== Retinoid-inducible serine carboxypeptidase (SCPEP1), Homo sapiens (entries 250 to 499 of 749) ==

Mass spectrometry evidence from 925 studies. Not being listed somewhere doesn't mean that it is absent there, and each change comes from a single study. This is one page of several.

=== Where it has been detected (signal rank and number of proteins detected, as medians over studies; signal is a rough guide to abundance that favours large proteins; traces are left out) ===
HepaRG cells; no. 1500 of 2300 (2 studies, 1400 to 1500)
glioblastoma primary cells; no. 1700 of 3200 (1 study)
gastric cancer cell lines; no. 2600 of 7500 (1 study)
Huh7 xenograft tumor (Homo sapiens with Mus musculus); no. 2000 of 4400 (1 study)
colon organoids; no. 2500 of 6800 (1 study)
cardiac fibroblasts; no. 1900 of 3900 (1 study)
induced neurons; no. 2700 of 7600 (3 studies, 2000 to 4800)
kidney tubular epithelial cells; no. 3000 of 9200 (1 study)
iris; no. 1600 of 2800 (1 study)
iPSC-derived endothelial cells; no. 2500 of 6700 (1 study)
monocyte-derived dendritic cells; no. 1400 of 2100 (1 study)
2102Ep cells; no. 1800 of 3200 (1 study)
SH-SY5Y cells; no. 2700 of 7500 (11 studies, middle half 2100 to 3300)
A549-ACE2 cells; no. 2400 of 5700 (2 studies, 2000 to 2800)
HEK293 cells; no. 2600 of 7000 (33 studies, middle half 2000 to 3200)
induced pluripotent stem cells; no. 2700 of 7300 (13 studies, middle half 2400 to 3100)
bladder cancer cell lines; no. 2200 of 4900 (1 study)
foreskin fibroblasts; no. 2200 of 5100 (2 studies, 1700 to 2800)
urinary bladder; no. 2100 of 4600 (1 study)
OV231 cells; no. 2700 of 7200 (1 study)
ovarian tumor; no. 2700 of 7300 (3 studies, 1800 to 2900)
HFF-1 cells; no. 2200 of 4700 (4 studies, 1700 to 2600)
cultured breast cell line; no. 2600 of 6900 (1 study)
AC16 cells; no. 2500 of 6500 (2 studies, 2100 to 2900)
A549 cells (Homo sapiens with Human adenovirus C serotype 5); no. 2400 of 5600 (1 study)
NIH:OVCAR-3 cells; no. 2200 of 4900 (1 study)
tear fluid; no. 1700 of 3000 (3 studies, 820 to 1800)
NALM-6 cells; no. 2900 of 8100 (1 study)
Tig120 fibroblasts; no. 1900 of 3500 (1 study)
HFFF-TERT fibroblasts (Homo sapiens with Vaccinia virus); no. 2700 of 6900 (2 studies, 2400 to 2900)
mitral valve; no. 1700 of 3000 (1 study)
3D bone model; no. 1800 of 3300 (1 study)
T47D cells; no. 2200 of 4700 (4 studies, 1500 to 3300)
MRC-5 cells; no. 2200 of 4700 (2 studies, 2100 to 2300)
cholangiocytes; no. 2800 of 7500 (1 study)
Ishikawa cells; no. 2400 of 5400 (2 studies, 2200 to 2500)
anus; no. 1600 of 2600 (1 study)
A549-ACE2 cells (Homo sapiens with Severe acute respiratory syndrome coronavirus 2); no. 2500 of 5700 (2 studies, 2100 to 2800)
KMS-34 cells; no. 2200 of 4700 (1 study)
DAOY cells; no. 2500 of 5900 (2 studies, 2400 to 2600)
Jurkat cells; no. 2700 of 6700 (12 studies, middle half 2400 to 3000)
alveolar type 2 epithelial cells; no. 1700 of 2600 (1 study)
T24 cells; no. 2500 of 5700 (3 studies, 2000 to 2800)
bone marrow plasma cells; no. 2300 of 4900 (2 studies, 2200 to 2400)
HUVEC; no. 2700 of 6500 (5 studies, 2400 to 2800)
22Rv1 cells; no. 2600 of 6300 (4 studies, 1200 to 2900)
ileum; no. 2000 of 3500 (1 study)
trophoblast stem cells; no. 2400 of 5200 (2 studies, 2300 to 2500)
fibroblasts (Homo sapiens with Murine respirovirus); no. 2800 of 7300 (1 study)
iPSC-derived myoblasts; no. 2500 of 5700 (1 study)
MCF-7 cells; no. 2700 of 6400 (21 studies, middle half 2200 to 3200)
skin; no. 1800 of 3000 (7 studies, 100 to 2800)
GP2d cells; no. 2700 of 6200 (1 study)
placenta barrier model; no. 2800 of 7000 (1 study)
dental pulp stem cells; no. 2200 of 4400 (1 study)
RERF-LC-KJ cells; no. 1900 of 3300 (1 study)
intracellular in epithelial cells (Pseudomonas aeruginosa with Homo sapiens); no. 2200 of 4200 (1 study)
skin fibroblasts; no. 2300 of 4400 (7 studies, 1200 to 3100)
A431/CCKBR cells; no. 2000 of 3500 (1 study)
HFE145 cells; no. 1700 of 2400 (1 study)
LPS141 cells; no. 2800 of 6600 (1 study)
hepatocyte spheroids; no. 1900 of 3200 (1 study)
stem cell-derived islets; no. 2300 of 4700 (1 study)
iPSC-derived cardiomyocytes; no. 2700 of 6400 (4 studies, 1800 to 3400)
keratinocytes; no. 2200 of 4000 (3 studies, 1700 to 3100)
ME-1 cells; no. 2600 of 5800 (1 study)
CD4+ CAR-T cells; no. 2500 of 5100 (1 study)
liver; no. 2400 of 4800 (14 studies, middle half 1800 to 2900)
EBC-1 cells; no. 2400 of 5000 (2 studies, 1600 to 3300)
KGN cells; no. 2200 of 4100 (3 studies, 2000 to 2400)
SCaBER cells; no. 2500 of 5400 (1 study)
A549 cells (Homo sapiens with Influenza A virus); no. 3200 of 8600 (3 studies, 2100 to 4600)
low-density neutrophils; no. 2000 of 3200 (1 study)
OECM-1 cells; no. 2800 of 6700 (1 study)
monocytes (Homo sapiens with Zika virus); no. 1800 of 2800 (1 study)
hepatic stellate cells; no. 2800 of 6400 (1 study)
SK-HEP-1 cells; no. 2100 of 3600 (1 study)
HEK293T cells; no. 2600 of 5700 (35 studies, middle half 2300 to 3100)
internal thoracic artery endothelial cells; no. 1900 of 3000 (1 study)
osteosarcoma cells; no. 2900 of 7100 (1 study)
osteoblasts; no. 2900 of 7100 (1 study)
pancreatic stellate cells; no. 2300 of 4200 (1 study)
LS180 cells; no. 3600 of 11000 (1 study)
H460 cells; no. 2800 of 6500 (1 study)
U2OS cells; no. 2700 of 5900 (16 studies, middle half 2200 to 2900)
Caco-2 cells; no. 2700 of 6000 (4 studies, 2400 to 4300)
SK-N-SH cells (Homo sapiens with Japanese encephalitis virus); no. 2000 of 3200 (1 study)
ChiPS4 cells; no. 2200 of 3900 (1 study)
iPSC-derived cardiomyocyte differentiation culture; no. 2300 of 4400 (1 study)
adipose tissue mast cells; no. 1900 of 3000 (1 study)
hepatocytes; no. 2500 of 5200 (2 studies, 2500 to 2600)
JeKo-1 cells; no. 2600 of 5500 (1 study)
lymphoma cell lines; no. 3400 of 9100 (1 study)
NCI-H2030 cells; no. 2700 of 5600 (2 studies, 2400 to 3000)
SK-N-SH cells (Homo sapiens with West Nile virus); no. 2000 of 3200 (1 study)
RD cells; no. 3100 of 7700 (2 studies, 2800 to 3500)
thoracic aorta; no. 2900 of 6800 (1 study)
DLD-1 cells; no. 3400 of 8900 (3 studies, 3300 to 4300)
HEK293T cells (Homo sapiens with Severe acute respiratory syndrome coronavirus 2); no. 2600 of 5200 (1 study)
AML blasts; no. 2700 of 5800 (2 studies, 1500 to 3900)
A673 cells; no. 2800 of 5900 (2 studies, 2400 to 3100)
bone marrow mesenchymal stem cells; no. 2700 of 5500 (2 studies, 2300 to 3100)
cardiac organoids; no. 2900 of 6600 (1 study)
PC-3 cells; no. 2900 of 6600 (8 studies, middle half 2200 to 3400)
myocardium; no. 2800 of 6000 (1 study)
Huh7 cells; no. 3100 of 7400 (9 studies, middle half 2300 to 4700)
QBI-293 cells; no. 3000 of 7000 (1 study)
Expi293F cells; no. 2100 of 3400 (1 study)
Huh7 cells (Homo sapiens with MERS coronavirus); no. 3000 of 6900 (1 study)
SK-N-BE(2) cells (Homo sapiens with Human alphaherpesvirus 3); no. 2700 of 5600 (1 study)
Hs 578T cells; no. 2700 of 5600 (2 studies, 2700 to 2800)
neuroblastoma cells; no. 2200 of 3800 (1 study)
OCI-AML5 cells; no. 2800 of 5900 (1 study)
IMR-90 cells; no. 3200 of 7500 (1 study)
induced hepatocytes; no. 2800 of 5900 (1 study)
organotypic epidermis; no. 3000 of 6700 (1 study)
A375 cells; no. 2900 of 6100 (11 studies, middle half 2400 to 3500)
HCT116 cells; no. 2900 of 6000 (23 studies, middle half 2500 to 3300)
HSC-6 cells; no. 2100 of 3200 (1 study)
451Lu cells; no. 2300 of 4000 (1 study)
A2780 cells; no. 3200 of 7300 (3 studies, 2700 to 4200)
bronchial epithelial cells; no. 2500 of 4600 (2 studies, 1400 to 3600)
umbilical vein endothelial cells; no. 2800 of 5900 (3 studies, 2400 to 4400)
HT-29 cells; no. 3600 of 9100 (3 studies, 2600 to 5900)
pancreatic cancer cells; no. 2900 of 6300 (3 studies, 1900 to 4300)
hESC-derived organoids; no. 3200 of 7200 (1 study)
SD-1 cells; no. 2800 of 5700 (1 study)
iPS cells; no. 2300 of 3800 (4 studies, 2100 to 2800)
dermal lymphatic endothelial cells; no. 2600 of 4600 (1 study)
Ewing sarcoma xenograft tumors (Homo sapiens with Mus musculus); no. 2800 of 5600 (1 study)
HaCaT cells; no. 3300 of 7500 (4 studies, 1900 to 4300)
Caco-2 cells (Homo sapiens with Severe acute respiratory syndrome coronavirus 2); no. 3000 of 6300 (2 studies, 2800 to 3200)
JJN-3 cells; no. 3500 of 8400 (1 study)
olfactory neuroepithelial cells; no. 2000 of 2900 (1 study)
A549 cells; no. 3200 of 7200 (17 studies, middle half 2500 to 3800)
MDA-MB-231 cells; no. 2800 of 5700 (16 studies, middle half 2300 to 3300)
heart; no. 2100 of 3100 (2 studies, 1300 to 2900)
HepG2 cells; no. 3200 of 7200 (13 studies, middle half 2900 to 3400)
colon; no. 2500 of 4400 (5 studies, 1500 to 2800)
prostate tumor orthograft (Homo sapiens with Mus musculus); no. 2100 of 3000 (1 study)
1BR3-hTERT cells; no. 3300 of 7400 (1 study)
OCI-Ly1 cells; no. 3400 of 7900 (1 study)
MD55A3 cells; no. 3300 of 7700 (1 study)
SK-N-BE(2)-C cells; no. 2600 of 4700 (1 study)
glioblastoma stem cells; no. 2200 of 3400 (1 study)
hepatocyte-like cells; no. 2200 of 3300 (1 study)
BLM cells; no. 3400 of 7700 (1 study)
renal proximal tubular epithelial cells; no. 3300 of 7500 (1 study)
HAP1 cells; no. 3200 of 7100 (10 studies, middle half 2700 to 3700)
H1299 cells; no. 3400 of 7500 (2 studies, 2300 to 4400)
bone marrow mesenchymal stromal cells; no. 2700 of 4800 (2 studies, 2200 to 3200)
A1847 cells; no. 2600 of 4400 (1 study)
HSMM-C3 cells; no. 2500 of 4100 (1 study)
intestinal organoid monolayers (Homo sapiens with microbial community); no. 3100 of 6300 (1 study)
transplanted colon organoids; no. 3200 of 6700 (1 study)
SW620 cells; no. 3300 of 7200 (2 studies, 2700 to 3900)
ovary; no. 2400 of 3600 (2 studies, 1300 to 3400)
MAST109 cells; no. 3700 of 8700 (1 study)
GAMG cells; no. 3200 of 6600 (1 study)
iPSC-derived cardioids; no. 2700 of 4600 (1 study)
ABC-1 cells; no. 2300 of 3300 (1 study)
patient-derived tumoroids; no. 3200 of 6600 (1 study)
choroid plexus organoids; no. 3100 of 6300 (1 study)
left ventricle; no. 2800 of 5000 (3 studies, 2600 to 3100)
KYSE-270 cells; no. 3600 of 8300 (1 study)
SW480 cells; no. 3600 of 7900 (5 studies, 2900 to 5500)
iPSC-derived neural cells; no. 3600 of 8300 (1 study)
Kasumi-1 cells; no. 2700 of 4500 (3 studies, 2400 to 2800)
esophagus; no. 3100 of 5900 (2 studies, 2400 to 3800)
MKL-1 cells (Homo sapiens with Merkel cell polyomavirus); no. 2500 of 3900 (1 study)
iPSC-derived neuronal cells; no. 3500 of 7600 (1 study)
Mast97 cells; no. 3800 of 8700 (1 study)
renal proximal tubular epithelial cells (Homo sapiens with BK polyomavirus); no. 3500 of 7500 (1 study)
neural progenitor cells; no. 3500 of 7500 (2 studies, 2100 to 4900)
CD34+ hematopoietic stem/progenitor cells; no. 3400 of 7000 (1 study)
subcutaneous adipose tissue; no. 2800 of 4800 (2 studies, 2300 to 3300)
cerebral organoids; no. 3600 of 7500 (3 studies, 2600 to 4100)
OVCAR-8 cells; no. 3300 of 6300 (2 studies, 3000 to 3600)
Huh7 cells (Homo sapiens with SARS coronavirus); no. 3300 of 6500 (1 study)
heart left ventricle; no. 3100 of 5500 (3 studies, 1300 to 3200)
giant cell tumor of bone cells; no. 3500 of 7000 (1 study)
tumor pericytes; no. 3100 of 5600 (1 study)
VL-17A cells; no. 3200 of 6100 (1 study)
PNT1A cells; no. 3000 of 5300 (1 study)
SNU-387 cells; no. 3300 of 6300 (2 studies, 3100 to 3500)
LNCaP AI cells; no. 3400 of 6700 (1 study)
HEL cells; no. 3100 of 5500 (1 study)
ARPE-19 cells; no. 3400 of 6600 (2 studies, 2600 to 4200)
SK-MEL-2 cells; no. 3400 of 6600 (1 study)
NCI-H1975 cells; no. 3700 of 7900 (1 study)
right atrium; no. 3100 of 5300 (1 study)
BT-549 cells; no. 3500 of 7000 (1 study)
HL-60 cells; no. 3200 of 5700 (3 studies, 2200 to 3300)
VCaP cells; no. 3300 of 6300 (2 studies, 3300 to 3400)
K562 cells; no. 3500 of 7000 (9 studies, middle half 3200 to 4300)
neural stem cells; no. 3900 of 8400 (2 studies, 3800 to 4000)
Huh1 cells; no. 3200 of 5900 (2 studies, 2300 to 4200)
endothelial cells; no. 2800 of 4300 (1 study)
anterior lens capsule; no. 3200 of 5500 (1 study)
exocrine pancreas parenchyma; no. 3300 of 5900 (1 study)
SCC13 cells; no. 2800 of 4400 (1 study)
left atrium; no. 3100 of 5300 (1 study)
intermediate monocytes; no. 2800 of 4100 (1 study)
RCC4 cells; no. 3400 of 6300 (1 study)
T2 cells; no. 3000 of 4700 (1 study)
BT-474 cells; no. 3900 of 8000 (2 studies, 3500 to 4200)
soleus muscle; no. 3300 of 5800 (1 study)
skin organoid epidermis; no. 3600 of 7100 (1 study)
blood neutrophils; no. 2800 of 4200 (4 studies, 2300 to 3500)
HEL92.1.7 cells; no. 3300 of 5800 (1 study)
Panc-1 cells; no. 3500 of 6600 (5 studies, 2900 to 3700)
gingival fibroblasts (Homo sapiens with Human alphaherpesvirus 1); no. 3100 of 5200 (1 study)
ovarian clear cell carcinoma cells; no. 3400 of 6100 (1 study)
iPSC-derived astrocytes; no. 3600 of 6800 (4 studies, 1300 to 4300)
embryoid bodies; no. 3700 of 7200 (1 study)
OV81.2 cells; no. 3700 of 7200 (1 study)
TEX cells; no. 3600 of 6800 (1 study)
HEK293A cells; no. 2900 of 4400 (1 study)
A549-hACE2 cells; no. 3600 of 6700 (1 study)
vertebra; no. 3300 of 5700 (1 study)
HFFF-TERT fibroblasts (Homo sapiens with human cytomegalovirus); no. 3400 of 5800 (1 study)
leukemic stem/progenitor cells; no. 3900 of 7800 (1 study)
A375R cells; no. 3300 of 5600 (1 study)
SK-MEL-147 cells; no. 4000 of 8000 (1 study)
A549-hACE2 cells (Homo sapiens with Severe acute respiratory syndrome coronavirus 2); no. 3700 of 6700 (1 study)
blastocyst; no. 3400 of 5800 (1 study)
myotubes; no. 3100 of 4800 (1 study)
U-87 MG cells; no. 4000 of 7900 (2 studies, 4000 to 4100)
iPSC-derived dopaminergic neurons; no. 4200 of 8800 (1 study)
LGG275 astrocytoma cells; no. 3300 of 5300 (1 study)
AC16 cells (Homo sapiens with Severe acute respiratory syndrome coronavirus 2); no. 3000 of 4400 (1 study)
HaCaT cells (Homo sapiens with Human alphaherpesvirus 1); no. 3700 of 6600 (1 study)
SK-MEL-239 cells; no. 3100 of 4700 (1 study)
KG-1a cells; no. 3500 of 6000 (1 study)
U251 cells; no. 3700 of 6600 (2 studies, 2200 to 5300)
IGROV1 cells; no. 3300 of 5200 (1 study)
H441 cells; no. 4000 of 7600 (1 study)
A549 cells (Homo sapiens with Simian adenovirus Y25 with Severe acute respiratory syndrome coronavirus 2); no. 3700 of 6400 (1 study)
colon cancer cells; no. 3600 of 6100 (1 study)
MFM223 and MDA-MB-231 cells; no. 3900 of 6900 (1 study)
MDA-MB-231-LM2 cells; no. 3500 of 5600 (1 study)
CD8+ CAR-T cells; no. 3700 of 6400 (1 study)
SNU-C5 cells (Homo sapiens with Escherichia coli); no. 4500 of 9100 (1 study)
pancreas; no. 3700 of 6300 (2 studies, 3400 to 4000)
mobilized peripheral blood CD34+ cells; no. 4300 of 8300 (1 study)
N/TERT keratinocytes; no. 3200 of 4700 (1 study)
H4 cells; no. 3400 of 5100 (1 study)
KM12L4a cells; no. 3500 of 5600 (1 study)
liver spheroids; no. 3600 of 5900 (1 study)
trophectoderm-like cells; no. 4400 of 8600 (1 study)